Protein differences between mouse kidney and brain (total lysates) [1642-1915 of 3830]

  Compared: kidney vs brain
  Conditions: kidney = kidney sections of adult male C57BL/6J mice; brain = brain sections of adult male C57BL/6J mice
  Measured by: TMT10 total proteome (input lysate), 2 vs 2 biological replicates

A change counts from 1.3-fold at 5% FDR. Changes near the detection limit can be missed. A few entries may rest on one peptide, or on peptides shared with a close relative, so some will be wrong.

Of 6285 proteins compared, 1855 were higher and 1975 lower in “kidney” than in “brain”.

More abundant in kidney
  Isoc1 [Q91V64] | 2.5-fold, 2/2 agree
  Man2a1 [P27046] | 2.5-fold, 2/2 agree
  Bckdk [A0A0U1RNL7] | 2.5-fold, 2/2 agree
  Cers2 [D3YTM0] | 2.5-fold, 2/2 agree
  Hgsnat [Q3UDW8] | 2.5-fold, 2/2 agree
  Slc25a5 [P51881] | 2.5-fold, 2/2 agree
  Hsd17b8 [G3UX44] | 2.5-fold, 2/2 agree
  Pcyt1a [P49586] | 2.5-fold, 2/2 agree
  Lpl [P11152] | 2.5-fold, 2/2 agree
  Serpina1a [A0A0A0MQA3] | 2.5-fold, 2/2 agree
  Cgn [D3YUW7] | 2.5-fold, 2/2 agree
  Fcgr2b [A0A0B4J1G1] | 2.5-fold, 2/2 agree
  Atpif1 [E9PV44] | 2.5-fold, 2/2 agree
  Col5a2 [Q3U962] | 2.5-fold, 2/2 agree
  Serpina1d [Q00897] | 2.5-fold, 2/2 agree
  Vtn [P29788] | 2.5-fold, 2/2 agree
  Sdr39u1 [Q5M8N4] | 2.5-fold, 2/2 agree
  Thap4 [A0A0J9YU08] | 2.5-fold, 2/2 agree
  Lman1 [Q9D0F3] | 2.5-fold, 2/2 agree
  Itih1 [Q61702] | 2.5-fold, 2/2 agree
  Arhgdib [Q61599] | 2.5-fold, 2/2 agree
  Snx6 [Q6P8X1] | 2.5-fold, 2/2 agree
  Asl [Q91YI0] | 2.5-fold, 2/2 agree
  Naprt [Q8CC86] | 2.5-fold, 2/2 agree
  As3mt [Q91WU5] | 2.5-fold, 2/2 agree
  Ddost [O54734] | 2.5-fold, 2/2 agree
  Afg1l [Q3V384] | 2.5-fold, 2/2 agree
  Mri1 [Q9CQT1] | 2.5-fold, 2/2 agree
  Slc33a1 [Q99J27] | 2.5-fold, 2/2 agree
  Sidt2 [Q8CIF6] | 2.5-fold, 2/2 agree
  Manba [A0A0R4J092] | 2.5-fold, 2/2 agree
  Myl12b [Q3THE2] | 2.5-fold, 2/2 agree
  Fcgrt [Q61559] | 2.5-fold, 2/2 agree
  Pex11b [Q9Z210] | 2.5-fold, 2/2 agree
  Yif1a [Q91XB7] | 2.5-fold, 2/2 agree
  Fem1c [B2RRW5] | 2.5-fold, 2/2 agree
  Tbc1d1 [E9Q6L4] | 2.5-fold, 2/2 agree
  Itih4 [A0A0R4J1N1] | 2.5-fold, 2/2 agree
  C8a [A2A997] | 2.5-fold, 2/2 agree
  Fuca2 [Q505Q3] | 2.5-fold, 2/2 agree
  Mrps28 [Q9CY16] | 2.5-fold, 2/2 agree
  Slc16a13 [Q8CE94] | 2.5-fold, 2/2 agree
  Lcp1 [Q61233] | 2.5-fold, 2/2 agree
  Npepl1 [Q6NSR8] | 2.5-fold, 2/2 agree
  Ppp1r11 [A5A4Y9] | 2.5-fold, 2/2 agree
  Lims1 [A0A0R4J005] | 2.5-fold, 2/2 agree
  Arhgap17 [E9QAJ9] | 2.5-fold, 2/2 agree
  Rpl19 [A2A547] | 2.5-fold, 2/2 agree
  Gm20547 [B8JJN0] | 2.5-fold, 2/2 agree
  Dnajc13 [D4AFX7] | 2.5-fold, 2/2 agree
  Snx9 [Q91VH2] | 2.5-fold, 2/2 agree
  Emc9 [G3UWX6] | 2.5-fold, 2/2 agree
  Rps24 [P62849] | 2.5-fold, 2/2 agree
  Abhd11 [D3YYK0] | 2.5-fold, 2/2 agree
  Arl6ip1 [Q80ZW9] | 2.5-fold, 2/2 agree
  P2rx4 [D3YYR5] | 2.5-fold, 2/2 agree
  Pdgfra [P26618] | 2.5-fold, 2/2 agree
  P4ha1 [Q60715] | 2.5-fold, 2/2 agree
  Gstk1 [Q9DCM2] | 2.4-fold, 2/2 agree
  Acot1 [O55137] | 2.4-fold, 2/2 agree
  Scpep1 [Q920A5] | 2.4-fold, 2/2 agree
  Acadvl [P50544] | 2.4-fold, 2/2 agree
  Hyal2 [O35632] | 2.4-fold, 2/2 agree
  Por [P37040] | 2.4-fold, 2/2 agree
  Chd1 [P40201] | 2.4-fold, 2/2 agree
  Sdc4 [O35988] | 2.4-fold, 2/2 agree
  Kank1 [E9Q238] | 2.4-fold, 2/2 agree
  Dnajc21 [E9Q8D0] | 2.4-fold, 2/2 agree
  Etfdh [Q921G7] | 2.4-fold, 2/2 agree
  Nampt [Q99KQ4] | 2.4-fold, 2/2 agree
  Sptlc2 [P97363] | 2.4-fold, 2/2 agree
  Fuca1 [Q99LJ1] | 2.4-fold, 2/2 agree
  Slc6a8 [E9Q151] | 2.4-fold, 2/2 agree
  Gramd2b [Q6PEM6] | 2.4-fold, 2/2 agree
  Vps39 [Q8R5L3] | 2.4-fold, 2/2 agree
  Sar1a [P36536] | 2.4-fold, 2/2 agree
  Pex3 [E9QA46] | 2.4-fold, 2/2 agree
  Nt5dc1 [E9QN01] | 2.4-fold, 2/2 agree
  Galnt1 [O08912] | 2.4-fold, 2/2 agree
  Rpl8 [P62918] | 2.4-fold, 2/2 agree
  Usp16 [D3YVU1] | 2.4-fold, 2/2 agree
  Cpn2 [Q9DBB9] | 2.4-fold, 2/2 agree
  Ces1c [P23953] | 2.4-fold, 2/2 agree
  Lman2 [Q9DBH5] | 2.4-fold, 2/2 agree
  Nadsyn1 [Q711T7] | 2.4-fold, 2/2 agree
  Bloc1s3 [Q5U5M8] | 2.4-fold, 2/2 agree
  Rars2 [Q3U186] | 2.4-fold, 2/2 agree
  Rer1 [Q9CQU3] | 2.4-fold, 2/2 agree
  Pex7 [P97865] | 2.4-fold, 2/2 agree
  Magt1 [A2ADH1] | 2.4-fold, 2/2 agree
  Acadsb [Q9DBL1] | 2.4-fold, 2/2 agree
  Hint2 [Q5M9J2] | 2.4-fold, 2/2 agree
  Uap1 [A0A0R4J085] | 2.4-fold, 2/2 agree
  Cdc42bpg [Q80UW5] | 2.4-fold, 2/2 agree
  Ogfod3 [Q9D136] | 2.4-fold, 2/2 agree
  Dhcr24 [Q8VCH6] | 2.4-fold, 2/2 agree
  Ctsa [G3X8T3] | 2.4-fold, 2/2 agree
  Copz2 [Q9JHH9] | 2.4-fold, 2/2 agree
  Ilk [O55222] | 2.4-fold, 2/2 agree
  Sqle [P52019] | 2.4-fold, 2/2 agree
  Pex12 [Q5SWQ8] | 2.4-fold, 2/2 agree
  Fmo5 [P97872] | 2.4-fold, 2/2 agree
  Anxa11 [P97384] | 2.4-fold, 2/2 agree
  Dcaf8 [Q8N7N5] | 2.4-fold, 2/2 agree
  Rpl37a [P61514] | 2.4-fold, 2/2 agree
  Ces1e [H3BL34] | 2.4-fold, 2/2 agree
  Fermt1 [P59113] | 2.4-fold, 2/2 agree
  Nutf2 [P61971] | 2.4-fold, 2/2 agree
  Cpne3 [Q8BT60] | 2.4-fold, 2/2 agree
  Trip10 [Q8CJ53] | 2.4-fold, 2/2 agree
  Syne2 [E9QP46] | 2.4-fold, 2/2 agree
  Timm21 [Q8CCM6] | 2.4-fold, 2/2 agree
  A0A075B5K8, Protein Igkv1-99 | 2.4-fold, 2/2 agree
  Xpc [P51612] | 2.4-fold, 2/2 agree
  Postn [F7C9H0] | 2.3-fold, 2/2 agree
  Tmed10 [Q9D1D4] | 2.3-fold, 2/2 agree
  Palm3 [A2TJV2] | 2.3-fold, 2/2 agree
  Kpna2 [A2A600] | 2.3-fold, 2/2 agree
  Proc [P33587] | 2.3-fold, 2/2 agree
  Eva1a [D3Z511] | 2.3-fold, 2/2 agree
  Rnf17 [Q99MV7] | 2.3-fold, 2/2 agree
  Clcn5 [Q9WVD4] | 2.3-fold, 2/2 agree
  Asph [A2AL85] | 2.3-fold, 2/2 agree
  Gpd1 [E0CXN5] | 2.3-fold, 2/2 agree
  Pigo [A2AG36] | 2.3-fold, 2/2 agree
  Slc35a1 [Q61420] | 2.3-fold, 2/2 agree
  Ppib [P24369] | 2.3-fold, 2/2 agree
  Aldh2 [P47738] | 2.3-fold, 2/2 agree
  Mccc2 [B2RUK5] | 2.3-fold, 2/2 agree
  Mzf1 [A1L358] | 2.3-fold, 2/2 agree
  Ak3 [Q9WTP7] | 2.3-fold, 2/2 agree
  Abcb6 [Q9DC29] | 2.3-fold, 2/2 agree
  Ndufv3 [Q3U422] | 2.3-fold, 2/2 agree
  Apool [Q78IK4] | 2.3-fold, 2/2 agree
  Rtn4ip1 [A0A0R4J0S3] | 2.3-fold, 2/2 agree
  Gcsh [Q91WK5] | 2.3-fold, 2/2 agree
  Fahd1 [Q8R0F8] | 2.3-fold, 2/2 agree

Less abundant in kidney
  Dgkh [D3YXJ0] | 3.4-fold, 2/2 agree
  Cds2 [A2AMQ5] | 3.4-fold, 2/2 agree
  Braf [P28028] | 3.4-fold, 2/2 agree
  Cnksr2 [Q80YA9] | 3.4-fold, 2/2 agree
  Ptn [P63089] | 3.4-fold, 2/2 agree
  Sugp2 [Q8CH09] | 3.4-fold, 2/2 agree
  Nwd2 [Q6P5U7] | 3.4-fold, 2/2 agree
  Bend6 [Q6PFX2] | 3.4-fold, 2/2 agree
  Usp31 [E9Q6Y8] | 3.4-fold, 2/2 agree
  Stk11 [Q9WTK7] | 3.4-fold, 2/2 agree
  Nudt3 [Q9JI46] | 3.4-fold, 2/2 agree
  Grm4 [A0A140T8R6] | 3.4-fold, 2/2 agree
  Adcy9 [E9Q706] | 3.4-fold, 2/2 agree
  Ogt [Q8CGY8] | 3.4-fold, 2/2 agree
  Smcr8 [Q3UMB5] | 3.4-fold, 2/2 agree
  Dusp15 [Q8R4V2] | 3.3-fold, 2/2 agree
  Gdap1l1 [Q3USC7] | 3.3-fold, 2/2 agree
  Trim36 [E9Q3A0] | 3.3-fold, 2/2 agree
  Iqsec2 [A4GZ26] | 3.3-fold, 2/2 agree
  Ap2m1 [P84091] | 3.3-fold, 2/2 agree
  Slc2a1 [P17809] | 3.3-fold, 2/2 agree
  Add1 [E9Q1K3] | 3.3-fold, 2/2 agree
  Gsk3b [E9QAQ5] | 3.3-fold, 2/2 agree
  Frs2 [Q8C180] | 3.3-fold, 2/2 agree
  C1qb [P14106] | 3.3-fold, 2/2 agree
  Chgb [P16014] | 3.3-fold, 2/2 agree
  Gprasp2 [Q8BUY8] | 3.3-fold, 2/2 agree
  Strada [Q3UUJ4] | 3.3-fold, 2/2 agree
  Slc17a6 [A0A0R4J0A6] | 3.3-fold, 2/2 agree
  Tenm1 [A2ANL9] | 3.3-fold, 2/2 agree
  Ddhd1 [E9QQ38] | 3.3-fold, 2/2 agree
  Porcn [Q9JJJ7] | 3.3-fold, 2/2 agree
  Mpp3 [O88910] | 3.3-fold, 2/2 agree
  Rogdi [Q3TDK6] | 3.3-fold, 2/2 agree
  Phospho1 [Q8R2H9] | 3.3-fold, 2/2 agree
  Abca5 [Q8K448] | 3.3-fold, 2/2 agree
  Tiam2 [Q6ZPF3] | 3.3-fold, 2/2 agree
  Slc38a4 [Q8R1S9] | 3.3-fold, 2/2 agree
  Pde6d [O55057] | 3.3-fold, 2/2 agree
  Nacad [Q5SWP3] | 3.3-fold, 2/2 agree
  Rps6ka5 [Q8C050] | 3.3-fold, 2/2 agree
  Dynll2 [Q9D0M5] | 3.3-fold, 2/2 agree
  Tomm70 [Q9CZW5] | 3.3-fold, 2/2 agree
  Ocrl [Q6NVF0] | 3.3-fold, 2/2 agree
  Hnrnpdl [D3YTQ3] | 3.3-fold, 2/2 agree
  Csn2 [A0A0G2JE86] | 3.3-fold, 2/2 agree
  Cacnb1 [A0A0R4J194] | 3.3-fold, 2/2 agree
  Clasp1 [A0A087WNW8] | 3.3-fold, 2/2 agree
  Elfn1 [Q8C8T7] | 3.3-fold, 2/2 agree
  Scamp1 [Q3TD71] | 3.2-fold, 2/2 agree
  Pitpnm3 [Q3UHE1] | 3.2-fold, 2/2 agree
  Gltp [D3Z1H9] | 3.2-fold, 2/2 agree
  Pitpna [J3QPW1] | 3.2-fold, 2/2 agree
  Lrrc57 [A2AKH7] | 3.2-fold, 2/2 agree
  Shank2 [D3Z5K9] | 3.2-fold, 2/2 agree
  Asap1 [E9QMI7] | 3.2-fold, 2/2 agree
  Lrrtm3 [Q8BZ81] | 3.2-fold, 2/2 agree
  Pip4k2a [O70172] | 3.2-fold, 2/2 agree
  Tbc1d10b [Q8BHL3] | 3.2-fold, 2/2 agree
  Kif21a [E9Q0J5] | 3.2-fold, 2/2 agree
  Ntng2 [A2AKX2] | 3.2-fold, 2/2 agree
  Ap3m2 [Q8R2R9] | 3.2-fold, 2/2 agree
  Garnl3 [A2AHW8] | 3.2-fold, 2/2 agree
  Cd47 [Q61735] | 3.2-fold, 2/2 agree
  Crbn [A0A0N4SUK9] | 3.2-fold, 2/2 agree
  Ginm1 [Q3UN36] | 3.2-fold, 2/2 agree
  Strip2 [Q8C9H6] | 3.2-fold, 2/2 agree
  Chrm3 [Q542R4] | 3.2-fold, 2/2 agree
  Dync1li2 [Q6PDL0] | 3.2-fold, 2/2 agree
  Elmo1 [Q8BPU7] | 3.2-fold, 2/2 agree
  Pja1 [O55176] | 3.2-fold, 2/2 agree
  Nav1 [Q8CH77] | 3.2-fold, 2/2 agree
  Prkacb [P68181] | 3.2-fold, 2/2 agree
  Nmt2 [A2AJH3] | 3.2-fold, 2/2 agree
  Fmnl2 [A2APV2] | 3.2-fold, 2/2 agree
  Ppp2cb [P62715] | 3.2-fold, 2/2 agree
  Arid1a [A2BH40] | 3.2-fold, 2/2 agree
  Cdk5 [P49615] | 3.1-fold, 2/2 agree
  Itm2c [Q91VK4] | 3.1-fold, 2/2 agree
  Syt6 [Q3UY13] | 3.1-fold, 2/2 agree
  Gucy1b1 [O54865] | 3.1-fold, 2/2 agree
  Tubb5 [P99024] | 3.1-fold, 2/2 agree
  AW551984 [Q8BGF0] | 3.1-fold, 2/2 agree
  Epb41l1 [A2AUK5] | 3.1-fold, 2/2 agree
  Dmwd [E9Q6J8] | 3.1-fold, 2/2 agree
  Nckap1 [A2AS98] | 3.1-fold, 2/2 agree
  Nell2 [Q61220] | 3.1-fold, 2/2 agree
  Mapk8 [A6P3E4] | 3.1-fold, 2/2 agree
  Evl [E9PVP4] | 3.1-fold, 2/2 agree
  Evi5l [H3BJ67] | 3.1-fold, 2/2 agree
  Sik3 [Q6P4S6] | 3.1-fold, 2/2 agree
  Nectin1 [Q9JKF6] | 3.1-fold, 2/2 agree
  Map4 [A0A0B4J1F2] | 3.1-fold, 2/2 agree
  Stxbp5 [D3Z079] | 3.1-fold, 2/2 agree
  Clasp2 [E9Q8N5] | 3.1-fold, 2/2 agree
  Gabra1 [A0A0U1RPE4] | 3.1-fold, 2/2 agree
  Palm [Q9Z0P4] | 3.1-fold, 2/2 agree
  Syne1 [Q6ZWR6] | 3.1-fold, 2/2 agree
  Alg2 [Q9DBE8] | 3.1-fold, 2/2 agree
  Lmtk3 [A0A0R4J0W7] | 3.1-fold, 2/2 agree
  Klhl22 [H9KV05] | 3.1-fold, 2/2 agree
  Tacc1 [F8VQ95] | 3.1-fold, 2/2 agree
  Tecpr2 [Q3UH45] | 3.1-fold, 2/2 agree
  Slc14a1 [Q8VHL0] | 3.1-fold, 2/2 agree
  Nt5c3b [Q3UFY7] | 3.1-fold, 2/2 agree
  Atp1b3 [P97370] | 3.1-fold, 2/2 agree
  Slc35g2 [D3YVE8] | 3.1-fold, 2/2 agree
  Slc30a10 [Q3UVU3] | 3.1-fold, 2/2 agree
  Prex1 [Q69ZK0] | 3.1-fold, 2/2 agree
  Srgap1 [D3YZW1] | 3.1-fold, 2/2 agree
  Nlgn2 [Q69ZK9] | 3.1-fold, 2/2 agree
  Cfl1 [P18760] | 3-fold, 2/2 agree
  Dnm1l [Q8K1M6] | 3-fold, 2/2 agree
  Sema4a [Q62178] | 3-fold, 2/2 agree
  Llgl1 [A0A0R4J0S4] | 3-fold, 2/2 agree
  Ksr2 [Q3UVC0] | 3-fold, 2/2 agree
  Sorcs1 [E9PYT6] | 3-fold, 2/2 agree
  Cep170b [Q80U49] | 3-fold, 2/2 agree
  Gnaq [P21279] | 3-fold, 2/2 agree
  Dync1i1 [D3Z0M6] | 3-fold, 2/2 agree
  Ywhah [P68510] | 3-fold, 2/2 agree
  Bag4 [A6H6S8] | 3-fold, 2/2 agree
  Zc2hc1a [Q8BJH1] | 3-fold, 2/2 agree
  Myh8 [P13542] | 3-fold, 2/2 agree
  Trappc14 [Q3UTZ3] | 3-fold, 2/2 agree
  Nck2 [O55033] | 3-fold, 2/2 agree
  2310061I04Rik [B8JJ66] | 3-fold, 2/2 agree
  Tmcc1 [A0A0N4SWB9] | 3-fold, 2/2 agree
  Kcnd2 [Q9Z0V2] | 3-fold, 2/2 agree
  Arhgap21 [A0A0A0MQE8] | 3-fold, 2/2 agree
  Lpcat4 [Q6NVG1] | 3-fold, 2/2 agree
  Ap2s1 [P62743] | 3-fold, 2/2 agree
  Enpp6 [D3YU63] | 3-fold, 2/2 agree
  Cntn4 [F8WH58] | 3-fold, 2/2 agree
  Fabp5 [Q05816] | 3-fold, 2/2 agree
  Cacng8 [F7CZ64] | 3-fold, 2/2 agree
  Gprin3 [B2RQZ6] | 3-fold, 2/2 agree